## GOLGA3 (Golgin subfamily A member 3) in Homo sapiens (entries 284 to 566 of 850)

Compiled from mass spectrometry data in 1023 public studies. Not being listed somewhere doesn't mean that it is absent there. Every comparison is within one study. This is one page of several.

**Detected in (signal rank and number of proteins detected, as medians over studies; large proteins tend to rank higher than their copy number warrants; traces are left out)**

* memory T cells [rank 1700 of 5500 (1 study)]
* interventricular septum [rank 1600 of 5400 (1 study)]
* adipose-derived stem cells [rank 1200 of 3100 (1 study)]
* DKFZ-BT66 cells [rank 1700 of 5700 (1 study)]
* kidney cortex [rank 1800 of 6200 (1 study)]
* DKFZ-BT40 cells [rank 1700 of 5600 (1 study)]
* UPMM3 cells [rank 1300 of 3200 (1 study)]
* BT-20 cells [rank 1800 of 6000 (2 studies, 750 to 2800)]
* SD-1 cells [rank 1700 of 5700 (1 study)]
* BT40 cells [rank 1500 of 4600 (1 study)]
* SET-2 cells [rank 1700 of 5900 (1 study)]
* AsPC-1 cells [rank 1500 of 4000 (3 studies, 1400 to 2400)]
* Ramos cells [rank 1700 of 5500 (4 studies, 210 to 2100)]
* WI-38 cells [rank 1200 of 2500 (1 study)]
* bladder cancer cell lines [rank 1600 of 4900 (1 study)]
* UPMM2 cells [rank 1300 of 3000 (1 study)]
* SNU-387 cells [rank 1800 of 6300 (2 studies, 1100 to 2600)]
* A549 cells [rank 1900 of 6400 (23 studies, middle half 1300 to 2800)]
* EOL-1 cells [rank 1800 of 5900 (1 study)]
* granulosa cells [rank 1500 of 4000 (4 studies, 910 to 2800)]
* colon [rank 1600 of 4400 (5 studies, 320 to 2400)]
* RCC4 cells [rank 1900 of 6300 (1 study)]
* podocytes [rank 1200 of 2700 (2 studies, 1100 to 1400)]
* aortic smooth muscle cells [rank 1700 of 5300 (1 study)]
* naive T cells [rank 1700 of 5400 (1 study)]
* UPMD2 cells [rank 1300 of 3200 (1 study)]
* HUVEC [rank 1900 of 6300 (6 studies, 740 to 3200)]
* skin mast cells [rank 1300 of 2900 (1 study)]
* breast tumor [rank 1500 of 4100 (5 studies, 700 to 2000)]
* PC-3 cells [rank 1900 of 6400 (9 studies, middle half 1200 to 2500)]
* hCMEC/D3 cells [rank 1800 of 5500 (2 studies, 500 to 3000)]
* dermis [rank 1200 of 2500 (2 studies, 720 to 1700)]
* cultured cancer cells [rank 2200 of 8300 (1 study)]
* MM6 cells [rank 1800 of 5900 (1 study)]
* Mono-Mac-6 cells [rank 1900 of 6000 (1 study)]
* blood [rank 1400 of 3400 (1 study)]
* OCI-AML2 cells [rank 1700 of 5200 (2 studies, 1700 to 1800)]
* white matter [rank 2000 of 6900 (1 study)]
* PLB-985 cells [rank 1900 of 5900 (1 study)]
* intestinal organoid monolayers (Homo sapiens with microbial community) [rank 1900 of 6300 (1 study)]
* high-grade glioma [rank 1700 of 4600 (1 study)]
* A549-ACE2 cells (Homo sapiens with Severe acute respiratory syndrome coronavirus 2) [rank 1800 of 5700 (3 studies, 520 to 2100)]
* MDA-MB-231 cells [rank 1700 of 5000 (28 studies, middle half 1300 to 2700)]
* iPSC-derived cortical neurons [rank 1800 of 5500 (2 studies, 400 to 3200)]
* HCT-15 cells [rank 1900 of 5900 (2 studies, 1400 to 2300)]
* SK-N-BE(2) cells (Homo sapiens with Human alphaherpesvirus 3) [rank 1800 of 5600 (1 study)]
* MM.1S cells [rank 1900 of 5900 (7 studies, 750 to 3900)]
* craniopharyngioma [rank 1800 of 5300 (1 study)]
* RPE1 cells [rank 1500 of 3800 (4 studies, 860 to 2500)]
* HUVEC-CS cells [rank 1900 of 5900 (1 study)]
* A549-ACE2 cells [rank 1900 of 5700 (3 studies, 600 to 2200)]
* PANC-1 and stellate cell co-culture [rank 1200 of 2200 (1 study)]
* ERα-CALUX cells [rank 1700 of 4700 (1 study)]
* hTERT-BJ-5ta fibroblasts [rank 1200 of 2300 (1 study)]
* oral squamous cell carcinoma [rank 1700 of 4600 (1 study)]
* stratum corneum [rank 1500 of 3500 (1 study)]
* AML cells [rank 1900 of 6000 (3 studies, 350 to 3600)]
* HaCaT cells [rank 1900 of 5800 (5 studies, 990 to 3700)]
* OCI-AML3 cells [rank 1600 of 4300 (3 studies, 880 to 1900)]
* embryonic stem cells [rank 2200 of 8000 (4 studies, 1100 to 2800)]
* brain microvascular endothelial cells [rank 1800 of 4900 (5 studies, 1400 to 2600)]
* LNCaP cells [rank 1800 of 5000 (8 studies, middle half 1300 to 2400)]
* AC16 cells [rank 2000 of 6500 (2 studies)]
* pancreas [rank 1700 of 4500 (5 studies, 280 to 2000)]
* HPB-ALL cells [rank 1400 of 3200 (1 study)]
* MCF7-TR cells [rank 1400 of 3100 (1 study)]
* aortic endothelial cells [rank 2000 of 6100 (2 studies, 1500 to 2500)]
* A549-ACE2 cells (Homo sapiens with Severe acute respiratory syndrome-related coronavirus) [rank 1900 of 5700 (1 study)]
* esophagus [rank 1900 of 5800 (3 studies, 1300 to 2600)]
* OMM2.5 cells [rank 1500 of 3400 (1 study)]
* THP-1 cells (Homo sapiens with Semliki Forest virus) [rank 1800 of 4900 (1 study)]
* THP-1 cells [rank 1700 of 4600 (18 studies, middle half 1400 to 2100)]
* OCI-AML5 cells [rank 2000 of 5900 (1 study)]
* pancreatic tumor epithelium [rank 1500 of 3200 (1 study)]
* H1792 cells [rank 1400 of 2900 (1 study)]
* KM12SM cells [rank 2100 of 6700 (1 study)]
* blood neutrophils [rank 1700 of 4500 (2 studies, 1200 to 2200)]
* SW620 cells [rank 2100 of 6700 (4 studies, 1200 to 3200)]
* coronary artery endothelial cells [rank 1600 of 3900 (4 studies, 1300 to 2300)]
* HCT116 cells [rank 2000 of 6000 (25 studies, middle half 1300 to 2500)]
* ovarian tumor [rank 2200 of 7300 (3 studies, 1100 to 2400)]
* heart left ventricle [rank 1900 of 5500 (3 studies, 1100 to 3700)]
* soleus muscle [rank 1800 of 4700 (2 studies, 1200 to 2400)]
* Jurkat cells [rank 2100 of 6300 (16 studies, middle half 1800 to 2700)]
* H1944 cells [rank 1400 of 2700 (1 study)]
* RD cells [rank 2300 of 7700 (2 studies, 1500 to 3100)]
* KG-1 cells [rank 2100 of 6000 (1 study)]
* MOLT-16 cells [rank 1500 of 3400 (1 study)]
* CD3+ T cells [rank 1500 of 3100 (1 study)]
* astrocytes (Homo sapiens with Severe acute respiratory syndrome coronavirus 2) [rank 2000 of 5600 (1 study)]
* colorectal cancer organoids [rank 2100 of 6200 (3 studies, 1200 to 2200)]
* astrocytes (Homo sapiens with Human immunodeficiency virus 1 with Severe acute respiratory syndrome coronavirus 2) [rank 2000 of 5600 (1 study)]
* kidney tubules [rank 1900 of 5000 (1 study)]
* P12-ICHIKAWA cells [rank 1600 of 3300 (1 study)]
* induced regulatory T cells [rank 1600 of 3500 (1 study)]
* NCI-H838 cells [rank 1500 of 3100 (1 study)]
* HL-60 cells [rank 2000 of 5400 (5 studies, 1300 to 2300)]
* 3D bone model [rank 1600 of 3300 (1 study)]
* activated CD4+ T cells [rank 1600 of 3400 (1 study)]
* RPTEC/TERT1 cells [rank 1700 of 4000 (1 study)]
* HPAF-II cells [rank 1400 of 2700 (3 studies, 1000 to 1400)]
* cardiac fibroblasts [rank 1300 of 2400 (1 study)]
* CCRF-CEM cells [rank 1700 of 3600 (1 study)]
* colon organoids [rank 2000 of 5400 (2 studies, 1000 to 3000)]
* RS4;11 cells [rank 2100 of 5800 (1 study)]
* SU-DIPGXIII cells [rank 1400 of 2600 (1 study)]
* HSB-2 cells [rank 1600 of 3300 (1 study)]
* right atrium [rank 2000 of 5200 (2 studies, 1800 to 2200)]
* olfactory neuroepithelial cells [rank 1500 of 2900 (1 study)]
* Huh7 cells [rank 2400 of 7300 (10 studies, middle half 950 to 3000)]
* Caki-1 cells [rank 1600 of 3400 (1 study)]
* 293T cells [rank 2400 of 7600 (1 study)]
* CFPAC-1 cells [rank 1300 of 2300 (1 study)]
* JHOC-5 cells [rank 2300 of 6900 (2 studies, 2300 to 2400)]
* 293T cells (Homo sapiens with Severe acute respiratory syndrome coronavirus 2) [rank 2500 of 7600 (1 study)]
* PL-21 cells [rank 2100 of 5700 (1 study)]
* CA1 region of hippocampus [rank 2100 of 5300 (1 study)]
* internal thoracic artery endothelial cells [rank 1600 of 3000 (1 study)]
* K562 cells [rank 2200 of 6200 (19 studies, middle half 1100 to 2800)]
* skeletal muscle myotubes [rank 1700 of 3400 (2 studies, 970 to 2400)]
* SK-N-SH cells (Homo sapiens with Severe acute respiratory syndrome coronavirus 2) [rank 1900 of 4600 (1 study)]
* PSN1 cells [rank 2700 of 8900 (1 study)]
* prostate [rank 1900 of 4700 (2 studies, 1500 to 2400)]
* OKF6/TERT1 cells [rank 1800 of 4100 (1 study)]
* cardiac endothelial cells [rank 2600 of 8400 (1 study)]
* C-28/I2 cells [rank 1800 of 3800 (1 study)]
* SK-MEL-239 cells [rank 2000 of 4700 (1 study)]
* hippocampal graft (Homo sapiens with Mus musculus) [rank 2500 of 7600 (1 study)]
* placenta barrier model [rank 2400 of 7000 (1 study)]
* low-density neutrophils [rank 1700 of 3200 (1 study)]
* SK-N-BE(2) cells [rank 2400 of 6600 (2 studies, 1800 to 2900)]
* colon goblet cells [rank 2400 of 6800 (1 study)]
* Capan-2 cells [rank 1800 of 3700 (2 studies, 1300 to 2200)]
* cerebral organoids [rank 2200 of 5700 (8 studies, middle half 1600 to 3000)]
* HT-1080 cells [rank 2100 of 5000 (5 studies, 870 to 3200)]
* MEG-01 cells [rank 2500 of 7300 (2 studies, 460 to 4600)]
* Merkel cell carcinoma xenograft tumor (Homo sapiens with Mus musculus) [rank 3100 of 11000 (1 study)]
* RMG-1 cells [rank 1500 of 2500 (1 study)]
* SEM cells [rank 2700 of 8100 (1 study)]
* astrocytes [rank 2000 of 4800 (2 studies, 1900 to 2200)]
* hippocampus [rank 2000 of 4700 (2 studies, 1700 to 2400)]
* liver endothelial cells [rank 2700 of 8400 (1 study)]
* skin [rank 1800 of 3700 (7 studies, 900 to 3200)]
* N/TERT keratinocytes [rank 2000 of 4700 (1 study)]
* 22Rv1 cells [rank 2200 of 5600 (6 studies, 420 to 3000)]
* DAOY cells [rank 2300 of 5900 (2 studies, 2000 to 2600)]
* U2OS cells [rank 2400 of 6600 (13 studies, middle half 1300 to 2700)]
* macrophages [rank 1900 of 3900 (1 study)]
* keratinocytes [rank 2000 of 4300 (3 studies, 1800 to 2200)]
* blood outgrowth endothelial cells [rank 2800 of 8300 (1 study)]
* patient-derived tumoroids [rank 2500 of 6600 (1 study)]
* monocyte-derived macrophages [rank 2300 of 5700 (6 studies, 1600 to 3400)]
* meningioma [rank 1400 of 2100 (1 study)]
* ALL-SIL cells [rank 1700 of 3300 (1 study)]
* Caki-2 cells [rank 1700 of 3300 (1 study)]
* Flp-In T-REx 293 cells [rank 2800 of 8300 (1 study)]
* HEK293 cells [rank 2500 of 7000 (34 studies, middle half 1900 to 3500)]
* lung tumor [rank 2100 of 4700 (5 studies, 960 to 4100)]
* umbilical vein endothelial cells [rank 2200 of 5400 (5 studies, 1200 to 3500)]
* HFF-1 cells (Homo sapiens with Monkeypox virus) [rank 1700 of 3000 (1 study)]
* PEER cells [rank 1800 of 3400 (1 study)]
* HepG2 cells [rank 2500 of 6700 (17 studies, middle half 2300 to 3700)]
* liver metastasis [rank 2600 of 7000 (1 study)]
* breast [rank 2500 of 6600 (2 studies, 1500 to 3500)]
* peripheral blood AML blasts [rank 2300 of 5500 (1 study)]
* intermediate monocytes [rank 2000 of 4100 (1 study)]
* HEK293T cells [rank 2300 of 5700 (32 studies, middle half 1700 to 3300)]
* transplanted colon organoids [rank 2100 of 4700 (1 study)]
* H226 cells [rank 1700 of 3100 (1 study)]
* LOUCY cells [rank 1900 of 3600 (1 study)]
* OVSAHO cells [rank 2200 of 5000 (1 study)]
* kidney endothelial cells [rank 2900 of 8500 (1 study)]
* iPSC-derived microglia [rank 2500 of 6700 (2 studies, 1000 to 4100)]
* left atrium [rank 2300 of 5300 (1 study)]
* lung endothelial cells [rank 2900 of 8500 (1 study)]
* HSMM-C3 cells [rank 2000 of 4100 (1 study)]
* AMO-1 cells [rank 2000 of 3900 (2 studies, 1500 to 2400)]
* enteroids [rank 2500 of 6300 (1 study)]
* adrenal gland [rank 2600 of 6900 (2 studies, 1900 to 3300)]
* SUP-T1 cells [rank 1800 of 3100 (1 study)]
* UMRC-2 cells [rank 1600 of 2400 (1 study)]
* umbilical cord blood [rank 1500 of 2200 (1 study)]
* KGN cells [rank 2000 of 4100 (3 studies, 870 to 2200)]
* MCF10A cells [rank 2600 of 6800 (6 studies, 480 to 4100)]
* IMR-90 cells [rank 2700 of 7500 (1 study)]
* trophoblast stem cells [rank 2300 of 5200 (2 studies, 820 to 3800)]
* gingival fibroblasts (Homo sapiens with Human alphaherpesvirus 1) [rank 2300 of 5200 (1 study)]
* ovarian carcinoma [rank 2100 of 4400 (1 study)]
* DLD-1 cells [rank 2200 of 4600 (7 studies, 870 to 4100)]
* HMy2.C1R cells [rank 2800 of 7700 (1 study)]
* H441 cells [rank 2800 of 7600 (3 studies, 2000 to 3100)]
* mature monocyte-derived dendritic cells (Homo sapiens with human herpesvirus 1) [rank 2000 of 3800 (1 study)]
* CD8+ T cell clones [rank 1700 of 2800 (1 study)]
* LN-18 cells [rank 1500 of 2300 (1 study)]
* MIA PaCa-2 cells [rank 2500 of 6100 (8 studies, middle half 1500 to 3400)]
* differentiated neural progenitor cells [rank 2500 of 5900 (1 study)]
* CaOV3 cells [rank 2300 of 5000 (1 study)]
* MOLM-13 cells [rank 2500 of 5800 (3 studies, 2100 to 4300)]
* SKM-1 cells [rank 2500 of 6000 (1 study)]
* HPDE cells [rank 1600 of 2500 (1 study)]
* ileum [rank 1900 of 3500 (1 study)]
* monocyte-derived mature dendritic cells (Homo sapiens with Human alphaherpesvirus 1) [rank 2000 of 3900 (1 study)]
* brain endothelial cells [rank 3000 of 8500 (1 study)]
* CD8+ CAR-T cells [rank 2600 of 6400 (1 study)]
* mature monocyte-derived dendritic cells (Homo sapiens with human herpesvirus 2) [rank 2000 of 3800 (1 study)]
* JeKo-1 cells [rank 2500 of 5500 (1 study)]
* SK-HEP-1 cells [rank 2000 of 3600 (1 study)]
* UM-UC-3 cells [rank 2400 of 5200 (1 study)]
* NCI-H1975 cells [rank 2900 of 7900 (1 study)]
* T-REx-293 cells [rank 2800 of 7100 (2 studies, 2500 to 3100)]
* SW480 and SW620 cells [rank 2000 of 3700 (1 study)]
* hESC-derived organoids [rank 2800 of 7200 (1 study)]
* platelets [rank 2000 of 3500 (3 studies, 1900 to 2800)]
* colorectal adenoma [rank 2400 of 5200 (2 studies)]
* intestinal epithelial cell monolayers [rank 2500 of 5500 (1 study)]
* HBEC3-KT cells [rank 2300 of 4600 (1 study)]
* acute myeloid leukemia cells [rank 2200 of 4300 (1 study)]
* substantia nigra [rank 2500 of 5200 (1 study)]
* mitral valve [rank 1800 of 3000 (1 study)]
* SW1463 cells [rank 3200 of 8600 (1 study)]
* neuroblastoma cells [rank 2100 of 3800 (1 study)]
* spleen [rank 1900 of 3200 (1 study)]
* H460 cells [rank 2400 of 4800 (2 studies, 1200 to 3600)]
* OPM-2 cells [rank 3100 of 8100 (1 study)]
* GP2d cells [rank 2700 of 6200 (1 study)]
* iPSC-derived dopaminergic neurons [rank 3200 of 8800 (1 study)]
* MV4-11 cells [rank 2800 of 6300 (6 studies, 1600 to 4100)]
* liver [rank 2500 of 5100 (6 studies, 720 to 3700)]
* colorectal tumor [rank 2700 of 6100 (3 studies, 1800 to 3200)]
* THP-1 cells (Homo sapiens with Mycobacterium marinum) [rank 1900 of 3100 (1 study)]
* medulloblastoma [rank 3100 of 7700 (2 studies, 2400 to 3700)]
* HMC3 cells [rank 3200 of 8100 (2 studies, 3000 to 3300)]
* SK-MEL-2 cells [rank 2900 of 6600 (1 study)]
* colon submucosa/wall [rank 1900 of 3000 (1 study)]
* monocyte-derived mature dendritic cells (Homo sapiens with Human alphaherpesvirus 2) [rank 2200 of 3900 (1 study)]
* iPSC-derived endothelial cells [rank 2900 of 6700 (1 study)]
* RH36 cells [rank 2300 of 4300 (1 study)]
* iPSC-derived cardiac cells [rank 2900 of 6800 (1 study)]
* Burkitt lymphoma tumor [rank 2500 of 4900 (1 study)]
* KURAMOCHI cells [rank 2600 of 5100 (1 study)]
* IMR-32 cells [rank 2000 of 3200 (1 study)]
* ES-2 cells [rank 2500 of 4800 (1 study)]
* entorhinal cortex [rank 2500 of 4800 (1 study)]
* LX-2 cells [rank 3100 of 7300 (2 studies, 3000 to 3200)]
* BLM cells [rank 3200 of 7700 (1 study)]
* LS174T cells [rank 2500 of 4700 (2 studies, 2100 to 2900)]
* 2-cell embryo [rank 2800 of 6100 (1 study)]
* hepatocytes [rank 2500 of 4600 (4 studies, 85 to 3300)]
* left ventricle [rank 2700 of 5600 (4 studies, 2300 to 4900)]
* dentate gyrus [rank 2500 of 4900 (1 study)]
* hematopoietic stem cells [rank 2100 of 3500 (1 study)]
* H1299 cells [rank 3200 of 7500 (2 studies, 2400 to 3900)]
* SK-MEL-147 cells [rank 3300 of 8000 (1 study)]
* bone marrow mesenchymal progenitor cells [rank 2100 of 3500 (1 study)]
* pluripotent stem cell-derived neurons [rank 2300 of 4100 (1 study)]
* urinary bladder [rank 2500 of 4600 (1 study)]
* iPSC-derived astrocytes [rank 3000 of 6800 (4 studies, 1700 to 4200)]
* imBMEP-A cells [rank 2200 of 3500 (1 study)]
* brain organoids (Homo sapiens with Oropouche virus) [rank 2700 of 5200 (1 study)]
* C3A cells [rank 2200 of 3400 (1 study)]
* conventional CD4+ T cells [rank 2000 of 3000 (1 study)]
* monocyte-derived mature dendritic cells [rank 2300 of 3900 (1 study)]
* ECRF24 cells [rank 2100 of 3300 (1 study)]
* A431 cells [rank 3300 of 8000 (2 studies, 2900 to 3800)]
* thyroid gland [rank 2400 of 4100 (2 studies, 1800 to 3000)]
* CD4+ T cells [rank 3300 of 7700 (3 studies, 1700 to 3600)]
* microglia [rank 3200 of 7200 (1 study)]
* EA.hy926 cells [rank 3300 of 7900 (2 studies, 3100 to 3600)]
* A2780 cells [rank 3200 of 7300 (3 studies, 2600 to 4200)]
* A431/CCKBR cells [rank 2200 of 3500 (1 study)]
* LGG275 astrocytoma cells [rank 2800 of 5300 (1 study)]
* OV81.2 cells [rank 3200 of 7200 (1 study)]
* induced pluripotent stem cells [rank 3300 of 7700 (12 studies, middle half 2400 to 4700)]
* peripheral blood leukemia cells [rank 2900 of 5600 (3 studies, 2400 to 3600)]
* HK-2 cells [rank 2600 of 4600 (2 studies, 2200 to 3000)]
* induced hepatocytes [rank 2900 of 5900 (1 study)]
* mature monocyte-derived dendritic cells [rank 2400 of 3800 (1 study)]
* SW48 cells [rank 2200 of 3400 (1 study)]
* MFM223 and MDA-MB-231 cells [rank 3200 of 6900 (1 study)]
* cerebral cortex [rank 3100 of 6200 (2 studies, 1900 to 4200)]
* iPSC-derived neurons [rank 3200 of 6800 (6 studies, 1700 to 3900)]
* chronic lymphocytic leukemia cells [rank 2400 of 3800 (3 studies, 1200 to 2700)]
* perirhinal cortex [rank 2700 of 4900 (1 study)]